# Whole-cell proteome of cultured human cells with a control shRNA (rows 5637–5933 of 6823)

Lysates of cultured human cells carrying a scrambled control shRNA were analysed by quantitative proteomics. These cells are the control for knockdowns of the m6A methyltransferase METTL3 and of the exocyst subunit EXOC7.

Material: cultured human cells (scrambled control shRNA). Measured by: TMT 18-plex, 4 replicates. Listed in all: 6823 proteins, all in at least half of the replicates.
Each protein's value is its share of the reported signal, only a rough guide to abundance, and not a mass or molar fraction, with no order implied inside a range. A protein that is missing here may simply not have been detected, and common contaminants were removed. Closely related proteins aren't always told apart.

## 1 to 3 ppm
Gene name	Accession	Description
ABT1	Q9ULW3	Activator of basal transcription 1
ACADS	P16219	Short-chain specific acyl-CoA dehydrogenase, mitochondrial
ACTR5	Q9H9F9	Actin-related protein 5
ADCY9	O60503	Adenylate cyclase type 9
ADGRG1	Q9Y653	Adhesion G-protein coupled receptor G1
ADGRG6	Q86SQ4	Adhesion G-protein coupled receptor G6
AGGF1	Q8N302	Angiogenic factor with G patch and FHA domains 1
AGPAT3	Q9NRZ7	1-acyl-sn-glycerol-3-phosphate acyltransferase gamma
AKAP17A	Q02040	A-kinase anchor protein 17A
AMIGO2	Q86SJ2	Amphoterin-induced protein 2
AMOTL1	Q8IY63	Angiomotin-like protein 1
ANAPC10	Q9UM13	Anaphase-promoting complex subunit 10
ANAPC2	Q9UJX6	Anaphase-promoting complex subunit 2
ANKRD40	Q6AI12	Ankyrin repeat domain-containing protein 40
ANO6	Q4KMQ2	Anoctamin-6
APOBEC3C	Q9NRW3	DNA dC->dU-editing enzyme APOBEC-3C
APTX	Q7Z2E3	Aprataxin
ARFGEF3	Q5TH69	Brefeldin A-inhibited guanine nucleotide-exchange protein 3
ARHGAP26	Q9UNA1	Rho GTPase-activating protein 26
ARMC8	Q8IUR7	Armadillo repeat-containing protein 8
ATF6B	Q99941	Cyclic AMP-dependent transcription factor ATF-6 beta
ATXN1L	P0C7T5	Ataxin-1-like
ATXN7L3B	Q96GX2	Ataxin-7-like protein 3B
AVL9	Q8NBF6	Late secretory pathway protein AVL9 homolog
B4GALT5	O43286	Beta-1,4-galactosyltransferase 5
BBC3	Q9BXH1	Bcl-2-binding component 3, isoforms 1/2
BORCS6	Q96GS4	BLOC-1-related complex subunit 6
BRD9	Q9H8M2	Bromodomain-containing protein 9
C2CD2L	O14523	Phospholipid transfer protein C2CD2L
C2orf76	Q3KRA6	UPF0538 protein C2orf76
C3orf38	Q5JPI3	Uncharacterized protein C3orf38
CABIN1	Q9Y6J0	Calcineurin-binding protein cabin-1
CABLES1	Q8TDN4	CDK5 and ABL1 enzyme substrate 1
CAPN5	O15484	Calpain-5
CARD6	Q9BX69	Caspase recruitment domain-containing protein 6
CASP2	P42575	Caspase-2
CCDC120	Q96HB5	Coiled-coil domain-containing protein 120
CCDC137	Q6PK04	Coiled-coil domain-containing protein 137
CCDC82	Q8N4S0	Coiled-coil domain-containing protein 82
CCDC97	Q96F63	Coiled-coil domain-containing protein 97
CCNC	P24863	Cyclin-C
CCNY	Q8ND76	Cyclin-Y
CDK8	P49336	Cyclin-dependent kinase 8
CDS2	O95674	Phosphatidate cytidylyltransferase 2
CEBPZ	Q03701	CCAAT/enhancer-binding protein zeta
CENPV	Q7Z7K6	Centromere protein V
CENPX	A8MT69	Centromere protein X
CEP131	Q9UPN4	Centrosomal protein of 131 kDa
CHAF1A	Q13111	Chromatin assembly factor 1 subunit A
CHD1L	Q86WJ1	Chromodomain-helicase-DNA-binding protein 1-like
CHM	P24386	Rab proteins geranylgeranyltransferase component A 1
CHST14	Q8NCH0	Carbohydrate sulfotransferase 14
CHSY1	Q86X52	Chondroitin sulfate synthase 1
CLCN6	P51797	H(+)/Cl(-) exchange transporter 6
CMTM4	Q8IZR5	CKLF-like MARVEL transmembrane domain-containing protein 4
CNST	Q6PJW8	Consortin
CNTNAP1	P78357	Contactin-associated protein 1
COA5	Q86WW8	Cytochrome c oxidase assembly factor 5
COX11	Q9Y6N1	Cytochrome c oxidase assembly protein COX11, mitochondrial
COX20	Q5RI15	Cytochrome c oxidase assembly protein COX20, mitochondrial
CRBN	Q96SW2	Protein cereblon
CYBRD1	Q53TN4	Plasma membrane ascorbate-dependent reductase CYBRD1
CYTH1	Q15438	Cytohesin-1
DCAF13	Q9NV06	DDB1- and CUL4-associated factor 13
DCAF16	Q9NXF7	DDB1- and CUL4-associated factor 16
DEF8	Q6ZN54	Differentially expressed in FDCP 8 homolog
DEGS1	O15121	Sphingolipid delta(4)-desaturase DES1
DHRS11	Q6UWP2	Dehydrogenase/reductase SDR family member 11
DHX34	Q14147	Probable ATP-dependent RNA helicase DHX34
DLG3	Q92796	Disks large homolog 3
DNAJC21	Q5F1R6	DnaJ homolog subfamily C member 21
DPH6	Q7L8W6	Diphthine--ammonia ligase
DTL	Q9NZJ0	Denticleless protein homolog
DTWD2	Q8NBA8	tRNA-uridine aminocarboxypropyltransferase 2
DUS2	Q9NX74	tRNA-dihydrouridine(20) synthase [NAD(P)+]-like
DXO	O77932	Decapping and exoribonuclease protein
E2F4	Q16254	Transcription factor E2F4
EBAG9	O00559	Receptor-binding cancer antigen expressed on SiSo cells
EDRF1	Q3B7T1	Erythroid differentiation-related factor 1
EEF1AKMT1	Q8WVE0	EEF1A lysine methyltransferase 1
ENC1	O14682	Ectoderm-neural cortex protein 1
EPM2AIP1	Q7L775	EPM2A-interacting protein 1
ERCC1	P07992	DNA excision repair protein ERCC-1
ERCC8	Q13216	DNA excision repair protein ERCC-8
ERG28	Q9UKR5	Ergosterol biosynthetic protein 28 homolog
FAM111A	Q96PZ2	Serine protease FAM111A
FAM210A	Q96ND0	Protein FAM210A
FAR1	Q8WVX9	Fatty acyl-CoA reductase 1
FARP1	Q9Y4F1	FERM, ARHGEF and pleckstrin domain-containing protein 1
FBRS	Q9HAH7	Probable fibrosin-1
FBXL17	Q9UF56	F-box/LRR-repeat protein 17
FBXL2	Q9UKC9	F-box/LRR-repeat protein 2
FBXO21	O94952	F-box only protein 21
GATA6	Q92908	Transcription factor GATA-6
GDPD1	Q8N9F7	Lysophospholipase D GDPD1
GGACT	Q9BVM4	Gamma-glutamylaminecyclotransferase
GINS4	Q9BRT9	DNA replication complex GINS protein SLD5
GJA1	P17302	Gap junction alpha-1 protein
GMIP	Q9P107	GEM-interacting protein
GNG11	P61952	Guanine nucleotide-binding protein G(I)/G(S)/G(O) subunit gamma-11
GPATCH1	Q9BRR8	G patch domain-containing protein 1
GPR108	Q9NPR9	Protein GPR108
GPR39	O43194	G-protein coupled receptor 39
GPRASP2	Q96D09	G-protein coupled receptor-associated sorting protein 2
GPRIN1	Q7Z2K8	G protein-regulated inducer of neurite outgrowth 1
GRAMD1A	Q96CP6	Protein Aster-A
GRK5	P34947	G protein-coupled receptor kinase 5
GTPBP2	Q9BX10	GTP-binding protein 2
GTPBP8	Q8N3Z3	GTP-binding protein 8
GULP1	Q9UBP9	PTB domain-containing engulfment adapter protein 1
HIP1	O00291	Huntingtin-interacting protein 1
HMCES	Q96FZ2	Abasic site processing protein HMCES
HMOX1	P09601	Heme oxygenase 1
HPS5	Q9UPZ3	BLOC-2 complex member HPS5
IFI30	P13284	Gamma-interferon-inducible lysosomal thiol reductase
IFIH1	Q9BYX4	Interferon-induced helicase C domain-containing protein 1
IFRD2	Q12894	Interferon-related developmental regulator 2
IFT172	Q9UG01	Intraflagellar transport protein 172 homolog
IFT74	Q96LB3	Intraflagellar transport protein 74 homolog
IKBKE	Q14164	Inhibitor of nuclear factor kappa-B kinase subunit epsilon
INTS5	Q6P9B9	Integrator complex subunit 5
INTS8	Q75QN2	Integrator complex subunit 8
IRAK2	O43187	Interleukin-1 receptor-associated kinase-like 2
IRAK4	Q9NWZ3	Interleukin-1 receptor-associated kinase 4
IRF9	Q00978	Interferon regulatory factor 9
KAT5	Q92993	Histone acetyltransferase KAT5
KAT7	O95251	Histone acetyltransferase KAT7
KDM2A	Q9Y2K7	Lysine-specific demethylase 2A
KDM5C	P41229	Lysine-specific demethylase 5C
KIF18B	Q86Y91	Kinesin-like protein KIF18B
KRIT1	O00522	Krev interaction trapped protein 1
LCMT1	Q9UIC8	Leucine carboxyl methyltransferase 1
LRIT3	Q3SXY7	Leucine-rich repeat, immunoglobulin-like domain and transmembrane domain-containing protein 3
LRP12	Q9Y561	Low-density lipoprotein receptor-related protein 12
LRWD1	Q9UFC0	Leucine-rich repeat and WD repeat-containing protein 1
MALT1	Q9UDY8	Mucosa-associated lymphoid tissue lymphoma translocation protein 1
MANEA	Q5SRI9	Glycoprotein endo-alpha-1,2-mannosidase
MARF1	Q9Y4F3	Meiosis regulator and mRNA stability factor 1
MAST4	O15021	Microtubule-associated serine/threonine-protein kinase 4
MB	P02144	Myoglobin
MCRS1	Q96EZ8	Microspherule protein 1
MECP2	P51608	Methyl-CpG-binding protein 2
MED20	Q9H944	Mediator of RNA polymerase II transcription subunit 20
MED4	Q9NPJ6	Mediator of RNA polymerase II transcription subunit 4
MIGA1	Q8NAN2	Mitoguardin 1
MIOS	Q9NXC5	GATOR2 complex protein MIOS
MON1B	Q7L1V2	Vacuolar fusion protein MON1 homolog B
MRTFB	Q9ULH7	Myocardin-related transcription factor B
MTFMT	Q96DP5	Methionyl-tRNA formyltransferase, mitochondrial
MTG1	Q9BT17	Mitochondrial ribosome-associated GTPase 1
MTG2	Q9H4K7	Mitochondrial ribosome-associated GTPase 2
MTHFR	P42898	Methylenetetrahydrofolate reductase (NADPH)
MYO19	Q96H55	Unconventional myosin-XIX
NAA30	Q147X3	N-alpha-acetyltransferase 30
NACC2	Q96BF6	Nucleus accumbens-associated protein 2
NADSYN1	Q6IA69	Glutamine-dependent NAD(+) synthetase
NATD1	Q8N6N6	Protein NATD1
NAV2	Q8IVL1	Neuron navigator 2
NCKAP5L	Q9HCH0	Nck-associated protein 5-like
NDUFA6	P56556	NADH dehydrogenase [ubiquinone] 1 alpha subcomplex subunit 6
NDUFB7	P17568	NADH dehydrogenase [ubiquinone] 1 beta subcomplex subunit 7
NDUFS4	O43181	NADH dehydrogenase [ubiquinone] iron-sulfur protein 4, mitochondrial
NIPA1	Q7RTP0	Magnesium transporter NIPA1
NKIRAS1	Q9NYS0	NF-kappa-B inhibitor-interacting Ras-like protein 1
NLRX1	Q86UT6	NLR family member X1
NOS1AP	O75052	Carboxyl-terminal PDZ ligand of neuronal nitric oxide synthase protein
NPEPL1	Q8NDH3	Probable aminopeptidase NPEPL1
NSUN6	Q8TEA1	tRNA (cytosine(72)-C(5))-methyltransferase NSUN6
NUDT15	Q9NV35	Nucleotide triphosphate diphosphatase NUDT15
NVL	O15381	Nuclear valosin-containing protein-like
OAS2	P29728	2'-5'-oligoadenylate synthase 2
OPLAH	O14841	5-oxoprolinase
ORAI2	Q96SN7	Protein orai-2
OSMR	Q99650	Oncostatin-M-specific receptor subunit beta
OTUD7B	Q6GQQ9	OTU domain-containing protein 7B
PAIP2	Q9BPZ3	Polyadenylate-binding protein-interacting protein 2
PARL	Q9H300	Presenilin-associated rhomboid-like protein, mitochondrial
PDLIM3	Q53GG5	PDZ and LIM domain protein 3
PGS1	Q32NB8	CDP-diacylglycerol--glycerol-3-phosphate 3-phosphatidyltransferase, mitochondrial
PHKG2	P15735	Phosphorylase b kinase gamma catalytic chain, liver/testis isoform
PI4K2B	Q8TCG2	Phosphatidylinositol 4-kinase type 2-beta
PI4KB	Q9UBF8	Phosphatidylinositol 4-kinase beta
PIAS4	Q8N2W9	E3 SUMO-protein ligase PIAS4
PIGH	Q14442	Phosphatidylinositol N-acetylglucosaminyltransferase subunit H
PKP4	Q99569	Plakophilin-4
PLEKHA7	Q6IQ23	Pleckstrin homology domain-containing family A member 7
PLEKHJ1	Q9NW61	Pleckstrin homology domain-containing family J member 1
PLSCR1	O15162	Phospholipid scramblase 1
PLXDC2	Q6UX71	Plexin domain-containing protein 2
PMM1	Q92871	Phosphomannomutase 1
PNMA1	Q8ND90	Paraneoplastic antigen Ma1
PNPLA2	Q96AD5	Patatin-like phospholipase domain-containing protein 2
POLA1	P09884	DNA polymerase alpha catalytic subunit
POLA2	Q14181	DNA polymerase alpha subunit B
POLB	P06746	DNA polymerase beta
POLR2G	P62487	DNA-directed RNA polymerase II subunit RPB7
POM121C	A8CG34	Nuclear envelope pore membrane protein POM 121C
PPTC7	Q8NI37	Protein phosphatase PTC7 homolog
PRKRIP1	Q9H875	PRKR-interacting protein 1
PRPF39	Q86UA1	Pre-mRNA-processing factor 39
PTMA	P06454	Prothymosin alpha
PUDP	Q08623	Pseudouridine-5'-phosphatase
RAB28	P51157	Ras-related protein Rab-28
RAD51	Q06609	DNA repair protein RAD51 homolog 1
RB1CC1	Q8TDY2	RB1-inducible coiled-coil protein 1
RC3H2	Q9HBD1	Roquin-2
RCOR1	Q9UKL0	REST corepressor 1
RELL1	Q8IUW5	RELT-like protein 1
REPIN1	Q9BWE0	DNA-binding protein REPIN1
RFC1	P35251	Replication factor C subunit 1
RFFL	Q8WZ73	E3 ubiquitin-protein ligase rififylin
RIT1	Q92963	GTP-binding protein Rit1
RNF10	Q8N5U6	E3 ubiquitin-protein ligase RNF10
RPAP2	Q8IXW5	Putative RNA polymerase II subunit B1 CTD phosphatase RPAP2
RPS6KC1	Q96S38	Ribosomal protein S6 kinase delta-1
RPUSD3	Q6P087	Mitochondrial mRNA pseudouridine synthase RPUSD3
RUBCN	Q92622	Run domain Beclin-1-interacting and cysteine-rich domain-containing protein
RUSC2	Q8N2Y8	AP-4 complex accessory subunit RUSC2
RWDD1	Q9H446	RWD domain-containing protein 1
SBF2	Q86WG5	Myotubularin-related protein 13
SCD5	Q86SK9	Stearoyl-CoA desaturase 5
SCML2	Q9UQR0	Sex comb on midleg-like protein 2
SCRN3	Q0VDG4	Secernin-3
SDC1	P18827	Syndecan-1
SERINC1	Q9NRX5	Serine incorporator 1
SESN2	P58004	Sestrin-2
SGMS1	Q86VZ5	Phosphatidylcholine:ceramide cholinephosphotransferase 1
SH3BP2	P78314	SH3 domain-binding protein 2
SH3D19	Q5HYK7	SH3 domain-containing protein 19
SIPA1L3	O60292	Signal-induced proliferation-associated 1-like protein 3
SKA3	Q8IX90	Spindle and kinetochore-associated protein 3
SLC12A2	P55011	Solute carrier family 12 member 2
SLC12A7	Q9Y666	Solute carrier family 12 member 7
SLC35F2	Q8IXU6	Solute carrier family 35 member F2
SLC41A3	Q96GZ6	Solute carrier family 41 member 3
SLU7	O95391	Pre-mRNA-splicing factor SLU7
SNAP47	Q5SQN1	Synaptosomal-associated protein 47
SNAPIN	O95295	SNARE-associated protein Snapin
SNTA1	Q13424	Alpha-1-syntrophin
SNX16	P57768	Sorting nexin-16
SPRED2	Q7Z698	Sprouty-related, EVH1 domain-containing protein 2
SRXN1	Q9BYN0	Sulfiredoxin-1
SSH3	Q8TE77	Protein phosphatase Slingshot homolog 3
STARD3	Q14849	StAR-related lipid transfer protein 3
STIM2	Q9P246	Stromal interaction molecule 2
STK16	O75716	Serine/threonine-protein kinase 16
STK33	Q9BYT3	Serine/threonine-protein kinase 33
STOM	P27105	Stomatin
STS	P08842	Steryl-sulfatase
STXBP4	Q6ZWJ1	Syntaxin-binding protein 4
STXBP6	Q8NFX7	Syntaxin-binding protein 6
SUDS3	Q9H7L9	Sin3 histone deacetylase corepressor complex component SDS3
TAF2	Q6P1X5	Transcription initiation factor TFIID subunit 2
TANGO6	Q9C0B7	Transport and Golgi organization protein 6 homolog
TBC1D20	Q96BZ9	TBC1 domain family member 20
TEP1	Q99973	Telomerase protein component 1
TFE3	P19532	Transcription factor E3
THBD	P07204	Thrombomodulin
THEMIS2	Q5TEJ8	Protein THEMIS2
TLE5	Q08117	TLE family member 5
TMEM160	Q9NX00	Transmembrane protein 160
TMEM38B	Q9NVV0	Trimeric intracellular cation channel type B
TMEM65	Q6PI78	Transmembrane protein 65
TMEM68	Q96MH6	DGAT1/2-independent enzyme synthesizing storage lipids
TMEM94	Q12767	Transmembrane protein 94
TNFAIP8	O95379	Tumor necrosis factor alpha-induced protein 8
TRIM36	Q9NQ86	E3 ubiquitin-protein ligase TRIM36
TRMT2B	Q96GJ1	tRNA (uracil-5-)-methyltransferase homolog B
TSC22D3	Q99576	TSC22 domain family protein 3
TSPAN31	Q12999	Tetraspanin-31
TSPYL1	Q9H0U9	Testis-specific Y-encoded-like protein 1
TSR3	Q9UJK0	18S rRNA aminocarboxypropyltransferase
TTC12	Q9H892	Tetratricopeptide repeat protein 12
TTC38	Q5R3I4	Tetratricopeptide repeat protein 38
TYMP	P19971	Thymidine phosphorylase
TYW5	A2RUC4	tRNA wybutosine-synthesizing protein 5
UBAC1	Q9BSL1	Ubiquitin-associated domain-containing protein 1
UBP1	Q9NZI7	Upstream-binding protein 1
UNC119	Q13432	Protein unc-119 homolog A
UNC93B1	Q9H1C4	Protein unc-93 homolog B1
USP33	Q8TEY7	Ubiquitin carboxyl-terminal hydrolase 33
USP6NL	Q92738	USP6 N-terminal-like protein
VPS37C	A5D8V6	Vacuolar protein sorting-associated protein 37C
VRK2	Q86Y07	Serine/threonine-protein kinase VRK2
WDR3	Q9UNX4	WD repeat-containing protein 3
WDR35	Q9P2L0	WD repeat-containing protein 35
WDR59	Q6PJI9	GATOR2 complex protein WDR59
WEE1	P30291	Wee1-like protein kinase
WLS	Q5T9L3	Protein wntless homolog
XIAP	P98170	E3 ubiquitin-protein ligase XIAP
ZC3H13	Q5T200	Zinc finger CCCH domain-containing protein 13
ZEB1	P37275	Zinc finger E-box-binding homeobox 1
ZER1	Q7Z7L7	Protein zer-1 homolog
ZNF574	Q6ZN55	Zinc finger protein 574
ZNHIT1	O43257	Zinc finger HIT domain-containing protein 1
ZSCAN26	Q16670	Zinc finger and SCAN domain-containing protein 26
ZWINT	O95229	Outer kinetochore KNL1 complex subunit ZWINT